# SEC13 (SEC13 homolog, nuclear pore and COPII coat complex component) in Chlorocebus sabaeus

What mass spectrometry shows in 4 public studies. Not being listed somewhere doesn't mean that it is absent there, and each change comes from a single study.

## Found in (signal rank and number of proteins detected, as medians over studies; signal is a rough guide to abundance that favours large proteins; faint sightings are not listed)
• COS-7 cells [#1700 of 7900 (1 study)]
• Vero E6 cells [#1600 of 6100 (1 study)]
• Vero E6 cells (Chlorocebus sabaeus with Severe acute respiratory syndrome coronavirus 2) [#2200 of 4400 (3 studies, 1600 to 2900)]